## Proteome of Streptomyces lincolnensis mycelium from 40-hour seed cultures (rows 1–407 of 2855)

Streptomyces lincolnensis is a soil actinobacterium that makes the lincosamide antibiotic lincomycin. Mycelia were harvested after 40 hours of growth in a rich seed medium and digested whole for label-free proteomics. The material pools the wild type, a strain constitutively overexpressing lmrC and an lmrC knockout, each grown with or without a subinhibitory dose of clindamycin. LmrC is an ABCF ATPase encoded in the lincomycin gene cluster that binds the ribosome and helps switch on lincomycin biosynthesis when ribosome-targeting antibiotics are sensed.

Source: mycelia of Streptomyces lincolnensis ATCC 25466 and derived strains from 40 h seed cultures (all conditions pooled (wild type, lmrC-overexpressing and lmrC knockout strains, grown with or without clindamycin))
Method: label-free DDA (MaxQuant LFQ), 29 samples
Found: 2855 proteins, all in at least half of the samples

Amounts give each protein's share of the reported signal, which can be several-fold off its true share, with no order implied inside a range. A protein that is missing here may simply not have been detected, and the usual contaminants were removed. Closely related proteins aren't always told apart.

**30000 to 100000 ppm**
tuf, Elongation factor Tu OS

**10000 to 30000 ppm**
groEL, 60 kDa chaperonin OS
groES, 10 kDa chaperonin OS
rplL, 50S ribosomal protein L7/L12 OS
SLINC_2242, Glyceraldehyde-3-phosphate dehydrogenase OS
SLINC_3875, Tellurium resistance protein OS
SLINC_7516, Cold shock protein scoF OS

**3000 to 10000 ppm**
acpP, Acyl carrier protein OS
ahcY, Adenosylhomocysteinase OS
atpA, ATP synthase subunit alpha OS
atpD, ATP synthase subunit beta OS
clpP, ATP-dependent Clp protease proteolytic subunit OS
dnaK, Chaperone protein DnaK OS
eno, Enolase OS
fusA, Elongation factor G OS
hyg, Hygromycin-B 7''-O-kinase
katG, Catalase-peroxidase OS
mdh, Malate dehydrogenase OS
pnp, Polyribonucleotide nucleotidyltransferase OS
rplA, 50S ribosomal protein L1 OS
rplD, 50S ribosomal protein L4 OS
rplE, 50S ribosomal protein L5 OS
rplF, 50S ribosomal protein L6 OS
rplJ, 50S ribosomal protein L10 OS
rplK, 50S ribosomal protein L11 OS
rplM, 50S ribosomal protein L13 OS
rplO, 50S ribosomal protein L15 OS
rplQ, 50S ribosomal protein L17 OS
rplS, 50S ribosomal protein L19 OS
rplU, 50S ribosomal protein L21 OS
rplV, 50S ribosomal protein L22 OS
rplX, 50S ribosomal protein L24 OS
rplY, 50S ribosomal protein L25 OS
rpmC, 50S ribosomal protein L29 OS
rpoA, DNA-directed RNA polymerase subunit alpha OS
rpsB, 30S ribosomal protein S2 OS
rpsC, 30S ribosomal protein S3 OS
rpsE, 30S ribosomal protein S5 OS
rpsG, 30S ribosomal protein S7 OS
rpsJ, 30S ribosomal protein S10 OS
rpsP, 30S ribosomal protein S16 OS
SLINC_0619, Putative ABC transporter substrate-binding protein OS
SLINC_0622, Alpha-glucosidase OS
SLINC_2033, Alanine dehydrogenase OS
SLINC_2313, 30S ribosomal protein S1 OS
SLINC_2715, Uncharacterized protein
SLINC_3044, Superoxide dismutase OS
SLINC_3356, DNA-binding protein HU 1 OS
SLINC_4191, YncI copper-binding domain-containing protein
SLINC_4255, 1L-myo-inositol-1-phosphate synthase OS
SLINC_4411, Cold shock protein OS
SLINC_4597, Fructose-bisphosphate aldolase OS
SLINC_4929, Cold shock protein OS
SLINC_5066, 30S ribosomal protein S13 OS
SLINC_5097, Esterase OS
SLINC_5493, Extracellular solute-binding protein OS
SLINC_6375, Aconitate hydratase OS
SLINC_7319, Isocitrate dehydrogenase OS
SLINC_8045, Tellurium resistance protein OS
sucC, Succinate--CoA ligase
sucD, Succinate--CoA ligase
tig, Trigger factor OS
tsf, Elongation factor Ts OS

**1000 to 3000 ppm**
arc, AAA ATPase forming ring-shaped complexes OS
atpC, ATP synthase epsilon chain OS
atpF, ATP synthase subunit b OS
atpG, ATP synthase gamma chain OS
atpH, ATP synthase subunit delta OS
efp, Elongation factor P OS
folD, Bifunctional protein FolD OS
frr, Ribosome-recycling factor OS
ftsH, ATP-dependent zinc metalloprotease FtsH OS
gatA, Glutamyl-tRNA(Gln) amidotransferase subunit A OS
gcvP, Glycine dehydrogenase (decarboxylating) OS
gcvT, Aminomethyltransferase OS
glyQS, Glycine--tRNA ligase OS
guaB, Inosine-5-monophosphate dehydrogenase OS
ilvC, Ketol-acid reductoisomerase (NADP(+)) OS
infA, Translation initiation factor IF-1 OS
infB, Translation initiation factor IF-2 OS
infC, Translation initiation factor IF-3 OS
metE, 5-methyltetrahydropteroyltriglutamate--homocysteine methyltransferase OS
metK, S-adenosylmethionine synthase OS
nusG, Transcription termination/antitermination protein NusG OS
pckG, Phosphoenolpyruvate carboxykinase
pdxS, Pyridoxal 5-phosphate synthase subunit PdxS OS
pgk, Phosphoglycerate kinase OS
ppa, Inorganic pyrophosphatase OS
proS, Proline--tRNA ligase OS
rnj, Ribonuclease J OS
rplB, 50S ribosomal protein L2 OS
rplC, 50S ribosomal protein L3 OS
rplI, 50S ribosomal protein L9 OS
rplN, 50S ribosomal protein L14 OS
rplP, 50S ribosomal protein L16 OS
rplR, 50S ribosomal protein L18 OS
rplT, 50S ribosomal protein L20 OS
rplW, 50S ribosomal protein L23 OS
rpmA, 50S ribosomal protein L27 OS
rpmD, 50S ribosomal protein L30 OS
rpmE, 50S ribosomal protein L31 OS
rpoB, DNA-directed RNA polymerase subunit beta OS
rpoC, DNA-directed RNA polymerase subunit beta OS
rpsD, 30S ribosomal protein S4 OS
rpsF, 30S ribosomal protein S6 OS
rpsI, 30S ribosomal protein S9 OS
rpsO, 30S ribosomal protein S15 OS
rpsQ, 30S ribosomal protein S17 OS
SLINC_0260, LmrC
SLINC_0359, Hydrolase OS
SLINC_1155, Electron transfer flavoprotein OS
SLINC_1156, Electron transfer flavoprotein, beta subunit OS
SLINC_1662, Integration host factor-like helix-two turn-helix domain-containing protein
SLINC_1671, DNA-binding protein OS
SLINC_1702, Secreted protein OS
SLINC_2055, Secreted protein OS
SLINC_2077, Enoyl-[acyl-carrier-protein] reductase
SLINC_2218, ABC transporter ATP-binding subunit OS
SLINC_2231, Transketolase OS
SLINC_2323, Periplasmic branched-chain amino acid-binding protein OS
SLINC_2489, Carbohydrate kinase OS
SLINC_2492, Core domain-containing protein
SLINC_2499, Phage shock protein A OS
SLINC_2514, Dihydrolipoyl dehydrogenase OS
SLINC_2515, Dihydrolipoamide acetyltransferase component of pyruvate dehydrogenase complex OS
SLINC_2533, Glutamine synthetase OS
SLINC_2560, Maltose-binding protein OS
SLINC_2717, Uncharacterized protein
SLINC_2750, Dehydratase OS
SLINC_2753, Sugar ABC transporter sugar-binding protein OS
SLINC_2998, dTDP-glucose 4,6-dehydratase OS
SLINC_2999, Glucose-1-phosphate thymidylyltransferase OS
SLINC_3059, Alkaline d-peptidase OS
SLINC_3065, Aminopeptidase OS
SLINC_3155, Citrate synthase OS
SLINC_3403, NAD-glutamate dehydrogenase OS
SLINC_3684, Glutathione peroxidase OS
SLINC_3890, ABC transporter ATP-binding protein OS
SLINC_3987, Phosphate-binding protein PstS OS
SLINC_4046, Putative cold shock protein OS
SLINC_4247, Single-stranded DNA-binding protein OS
SLINC_4311, Dehydrogenase OS
SLINC_4331, Branched-chain alpha keto acid dehydrogenase E1 beta subunit OS
SLINC_4590, Uncharacterized protein
SLINC_4643, Aspartokinase OS
SLINC_4675, Transcriptional regulator OS
SLINC_4695, Anti-sigma factor antagonist OS
SLINC_4743, Aldehyde dehydrogenase OS
SLINC_4787, Lsr2-like protein OS
SLINC_4789, ATP-dependent Clp protease OS
SLINC_5015, Aminotransferase OS
SLINC_5054, 30S ribosomal protein S8 OS
SLINC_5096, N5,N10-methylenetetrahydromethanopterin reductase-related protein OS
SLINC_5098, Phosphohexomutase/phosphatase OS
SLINC_5100, Cyclitol oxidoreductase OS
SLINC_5104, 2-epi-5-epi-valiolone synthase OS
SLINC_5136, Inositol-5-monophosphate dehydrogenase OS
SLINC_5239, Succinate dehydrogenase flavoprotein subunit OS
SLINC_5273, Lipoprotein OS
SLINC_5305, Acyl-CoA carboxylase, alpha subunit OS
SLINC_5321, 1,4-dihydropyridine enantioselective esterase OS
SLINC_5339, Cystathionine gamma-synthase OS
SLINC_5517, Ferredoxin OS
SLINC_5527, Uncharacterized protein
SLINC_5550, ATP-binding protein OS
SLINC_5643, Nucleotide-binding protein OS
SLINC_5684, Alpha-ketoglutarate decarboxylase OS
SLINC_5716, Peptidyl-prolyl cis-trans isomerase OS
SLINC_5788, Acetyl-CoA acetyltransferase OS
SLINC_5887, Calcium-binding protein OS
SLINC_5908, ABC transporter solute-binding protein OS
SLINC_5945, D-3-phosphoglycerate dehydrogenase OS
SLINC_5957, Delta-1-pyrroline-5-carboxylate dehydrogenase OS
SLINC_6076, Aldehyde dehydrogenase OS
SLINC_6096, 4-aminobutyrate aminotransferase OS
SLINC_6142, Uncharacterized protein
SLINC_6143, ESAT-6-like protein OS
SLINC_6185, Glutamate binding periplasmic protein OS
SLINC_6191, Uncharacterized protein
SLINC_6251, Protease OS
SLINC_6254, Phosphocarrier protein OS
SLINC_6269, Uncharacterized protein
SLINC_6394, Solute-binding protein OS
SLINC_6562, Amine oxidase OS
SLINC_6730, Acetyl-CoA synthetase OS
SLINC_6950, ATP/GTP binding protein OS
SLINC_6971, Oxidoreductase OS
SLINC_7016, Putative formyltransferase OS
SLINC_7272, Sugar ABC transporter substrate-binding protein OS
SLINC_7950, Glyceraldehyde-3-phosphate dehydrogenase OS
SLINC_8134, Peptidyl-prolyl cis-trans isomerase OS
sti, Probable subtilase-type protease inhibitor OS
tal, Transaldolase OS
xylA, Xylose isomerase OS

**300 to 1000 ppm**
acsA, Acetyl-coenzyme A synthetase OS
adk, Adenylate kinase OS
argG, Argininosuccinate synthase OS
argH, Argininosuccinate lyase OS
argS, Arginine--tRNA ligase OS
aroC, Chorismate synthase OS
asd, Aspartate-semialdehyde dehydrogenase OS
aspS, Aspartate--tRNA ligase OS
bipA, GTP-binding elongation factor OS
dapD, 2,3,4,5-tetrahydropyridine-2,6-dicarboxylate N-succinyltransferase OS
def, Peptide deformylase OS
dnaJ, Chaperone protein DnaJ OS
egtD, Histidine N-alpha-methyltransferase OS
ettA, Putative ABC transporter ATP-binding protein OS
fabH, 3-oxoacyl-[acyl-carrier-protein] synthase 3 OS
ftsZ, Cell division protein FtsZ OS
fumC, Fumarate hydratase class II OS
gatB, Aspartyl/glutamyl-tRNA(Asn/Gln) amidotransferase subunit B OS
glpK, Glycerol kinase OS
gltX, Glutamate--tRNA ligase OS
gpmA, 2,3-bisphosphoglycerate-dependent phosphoglycerate mutase OS
greA, Transcription elongation factor GreA OS
grpE, Protein GrpE OS
guaA, GMP synthase [glutamine-hydrolyzing] OS
gyrA, DNA gyrase subunit A OS
gyrB, DNA gyrase subunit B OS
hemL, Glutamate-1-semialdehyde 2,1-aminomutase OS
hpf, Ribosome hibernation promoting factor OS
hutH, Histidine ammonia-lyase OS
hutU, Urocanate hydratase OS
ileS, Isoleucine--tRNA ligase OS
ispD, 2-C-methyl-D-erythritol 4-phosphate cytidylyltransferase OS
leuS, Leucine--tRNA ligase OS
lysS, Lysine--tRNA ligase OS
melC2, Tyrosinase
ndk, Nucleoside diphosphate kinase OS
pafA, Pup--protein ligase OS
pat, Putative phenylalanine aminotransferase OS
pepA, Probable cytosol aminopeptidase OS
pgi, Glucose-6-phosphate isomerase OS
pheS, Phenylalanine--tRNA ligase alpha subunit OS
pheT, Phenylalanine--tRNA ligase beta subunit OS
ppc, Phosphoenolpyruvate carboxylase OS
prcA, Proteasome subunit alpha OS
prcB, Proteasome subunit beta OS
pup, Prokaryotic ubiquitin-like protein Pup OS
purA, Adenylosuccinate synthetase OS
purL, Phosphoribosylformylglycinamidine synthase subunit PurL OS
purS, Phosphoribosylformylglycinamidine synthase subunit PurS OS
pyrE, Orotate phosphoribosyltransferase OS
pyrH, Uridylate kinase OS
rbfA, Ribosome-binding factor A OS
rho, Transcription termination factor Rho OS
rpmF, 50S ribosomal protein L32 OS
rpoZ, DNA-directed RNA polymerase subunit omega OS
rpsS, 30S ribosomal protein S19 OS
rpsZ, 30S ribosomal protein S14 type Z OS
rsfS, Ribosomal silencing factor RsfS OS
secA, Protein translocase subunit SecA OS
serC, Phosphoserine aminotransferase OS
serS, Serine--tRNA ligase OS
sigA, RNA polymerase sigma factor SigA OS
SLINC_0255, LmbW
SLINC_0410, Uncharacterized protein
SLINC_0489, Oxidoreductase OS
SLINC_0519, Ion channel subunit OS
SLINC_0524, Dienelactone hydrolase-like enzyme OS
SLINC_0525, Uncharacterized protein
SLINC_0560, Asparagine synthase (Glutamine-hydrolyzing) OS
SLINC_0620, ABC sugar transporter, permease component OS
SLINC_0623, Amylo-alpha-1,6-glucosidase OS
SLINC_0754, Putative dihydroxyacetone kinase subunit 1 OS
SLINC_0756, Dihydroxyacetone kinase subunit 2 OS
SLINC_0790, Putative esterase OS
SLINC_1141, Uncharacterized protein
SLINC_1165, Oxidoreductase OS
SLINC_1166, Uncharacterized protein
SLINC_1463, Uncharacterized protein
SLINC_1464, 3-ketoacyl-(Acyl-carrier-protein) reductase OS
SLINC_1518, Uncharacterized protein
SLINC_1565, Uncharacterized protein
SLINC_1572, Phosphoenolpyruvate-protein phosphotransferase OS
SLINC_1706, Probable transcriptional regulatory protein SLINC_1706 OS
SLINC_1767, Heme peroxidase OS
SLINC_1821, Siderophore-interacting protein OS
SLINC_1854, Peptidyl-prolyl cis-trans isomerase OS
SLINC_1866, tRNA (adenine(58)-N(1))-methyltransferase TrmI OS
SLINC_1875, MIP family channel protein OS
SLINC_2057, Phospholipid-binding protein OS
SLINC_2061, ABC transporter ATP-binding subunit OS
SLINC_2078, 3-oxacyl-(ACP) reductase OS
SLINC_2113, Cobaltochelatase subunit CobN OS
SLINC_2130, Histidine-binding protein OS
SLINC_2184, Transport associated protein OS
SLINC_2220, Iron-regulated ABC-type transporter OS
SLINC_2234, Uncharacterized protein
SLINC_2268, Export associated protein OS
SLINC_2300, Uncharacterized protein
SLINC_2394, Uncharacterized protein
SLINC_2407, Cell wall synthesis protein Wag31
SLINC_2448, Phospho-2-dehydro-3-deoxyheptonate aldolase OS
SLINC_2457, Glucose kinase OS
SLINC_2472, Transcriptional regulator OS
SLINC_2479, Cytochrome B subunit OS
SLINC_2480, Ubiquinol-cytochrome c reductase iron-sulfur Rieske subunit OS
SLINC_2486, Cytochrome c oxidase subunit 1 OS
SLINC_2487, Cytochrome c oxidase subunit II OS
SLINC_2502, Uncharacterized protein
SLINC_2518, Pyruvate dehydrogenase E1 component OS
SLINC_2568, Glutamine synthetase OS
SLINC_2647, Integral membrane protein OS
SLINC_2714, Uncharacterized protein
SLINC_2716, Thiol-specific antioxidant protein OS
SLINC_2718, Pyruvate dehydrogenase E1 component OS
SLINC_2731, ACP S-malonyltransferase OS
SLINC_2734, 3-oxoacyl-[acyl-carrier-protein] synthase 2 OS
SLINC_2752, Uncharacterized protein
SLINC_2792, Uncharacterized protein
SLINC_2980, Uncharacterized protein
SLINC_2995, dTDP-4-dehydrorhamnose 3,5-epimerase OS
SLINC_2996, Cell wall biosynthesis glycosyltransferase OS
SLINC_3033, Uncharacterized protein
SLINC_3035, Ribose-5-phosphate isomerase B OS
SLINC_3053, Aminopeptidase OS
SLINC_3146, Methylmalonic acid semialdehyde dehydrogenase OS
SLINC_3187, Agmatinase OS
SLINC_3193, Acyl-CoA dehydrogenase OS
SLINC_3195, Acetyl/propionyl CoA carboxylase OS
SLINC_3196, Acetyl/propionyl CoA carboxylase alpha subunit OS
SLINC_3198, Acyl-CoA dehydrogenase OS
SLINC_3216, AraC family transcription regulator OS
SLINC_3301, Bacterioferritin comigratory protein OS
SLINC_3331, 4-hydroxyphenylpyruvate dioxygenase OS
SLINC_3357, Malate oxidoreductase OS
SLINC_3503, Cystathionine beta-synthase OS
SLINC_3530, ABC transporter ATP-binding protein OS
SLINC_3538, Uncharacterized protein
SLINC_3807, NDP-4-keto-6-deoxy-L-hexose 2,3-reductase OS
SLINC_3817, Calcium-binding protein
SLINC_3825, Cold shock protein B OS
SLINC_3859, Cold shock protein OS
SLINC_3899, Lipoprotein OS
SLINC_3902, Phosphate-specific transport system accessory protein PhoU OS
SLINC_3922, Uncharacterized protein
SLINC_4004, TetR-family transcriptional regulator OS
SLINC_4048, Uncharacterized protein
SLINC_4065, Valine dehydrogenase OS
SLINC_4181, DUF5926 domain-containing protein
SLINC_4185, Aminopeptidase P OS
SLINC_4192, Secreted protein OS
SLINC_4263, Thioredoxin reductase OS
SLINC_4264, Thioredoxin OS
SLINC_4274, Beta sliding clamp OS
SLINC_4275, 6-phosphogluconate dehydrogenase-like protein OS
SLINC_4324, Bacterial proteasome activator
SLINC_4330, Branched-chain alpha keto acid dehydrogenase E1 alpha subunit OS
SLINC_4332, Dihydrolipoamide acetyltransferase component of pyruvate dehydrogenase complex OS
SLINC_4380, Tellurium resistance protein OS
SLINC_4430, Antibiotic biosynthesis monooxygenase OS
SLINC_4599, Uncharacterized protein
SLINC_4650, Peptide hydrolase OS
SLINC_4889, Secreted protein OS
SLINC_4983, 2-oxoglutarate ferredoxin oxidoreductase subunit beta OS
SLINC_5003, UPF0234 protein SLINC_5003 OS
SLINC_5091, Major facilitator transporter OS
SLINC_5099, 2-epi-5-epi-valiolone-7-phosphate 2-epimerase OS
SLINC_5101, Cyclitol dehydrogenase OS
SLINC_5102, 2-epi-5-epi-valiolone-7-kinase OS
SLINC_5238, Succinate dehydrogenase iron-sulfur subunit OS
SLINC_5240, Succinate dehydrogenase membrane subunit OS
SLINC_5295, Aldehyde dehydrogenase OS
SLINC_5301, Purine nucleoside phosphorylase OS
SLINC_5303, Flavoprotein disulfide reductase OS
SLINC_5323, Dehydrogenase OS
SLINC_5348, LmbE family protein (Fragment) OS
SLINC_5434, Fructose-1,6-bisphosphatase OS
SLINC_5496, Peptide ABC transporter ATP-binding protein OS
SLINC_5666, Secreted protein OS
SLINC_5686, Two-component system response regulator OS
SLINC_5773, 3-hydroxyacyl-CoA dehydrogenase OS
SLINC_5785, Cellulose-binding protein OS
SLINC_5810, Thioredoxin OS
SLINC_5814, Pyruvate kinase OS
SLINC_5962, Branched-chain amino acid aminotransferase OS
SLINC_5979, ATP/GTP-binding protein OS
SLINC_5985, Roadblock/LAMTOR2 domain-containing protein
SLINC_6084, Adenosine deaminase OS
SLINC_6099, Aldehyde dehydrogenase OS
SLINC_6145, EccD-like transmembrane domain-containing protein
SLINC_6186, Glutamate uptake system ATP-binding protein OS
SLINC_6216, Vitamin B12-dependent ribonucleotide reductase OS
SLINC_6234, DUF7455 domain-containing protein
SLINC_6250, Zinc protease OS
SLINC_6274, Uncharacterized protein
SLINC_6328, Putative monooxygenase OS
SLINC_6395, ABC transporter ATP-binding protein OS
SLINC_6514, Secreted substrate-binding protein OS
SLINC_6581, Integral membrane protein OS
SLINC_6867, Phosphatidylserine decarboxylase OS
SLINC_7021, Iron-siderophore binding lipoprotein OS
SLINC_7339, 6-phosphogluconate dehydrogenase, decarboxylating OS
SLINC_7559, Zn-dependent oxidoreductase, NADPH:quinone reductase OS
SLINC_7572, Thioredoxin OS
SLINC_7577, Integral membrane protein OS
SLINC_7607, Substrate binding protein OS
SLINC_7750, Methyltransferase type 11 OS
SLINC_8074, SAM-dependent methyltransferase
thrS, Threonine--tRNA ligase OS
tpiA, Triosephosphate isomerase OS
tyrS, Tyrosine--tRNA ligase OS
upp, Uracil phosphoribosyltransferase OS
valS, Valine--tRNA ligase OS
zwf, Glucose-6-phosphate 1-dehydrogenase OS

Translation machinery leads the list: elongation factors Tu, G and Ts, many ribosomal proteins and trigger factor, alongside the GroEL/GroES and DnaK chaperones and glycolytic and TCA-cycle enzymes. Several cold shock proteins, the nucleoid protein HU and two TerD-type tellurium resistance proteins also rank high, which is common in Streptomyces proteomes. The pool mixes strains and clindamycin treatments, so it describes the species' seed-stage mycelium in general rather than any single condition.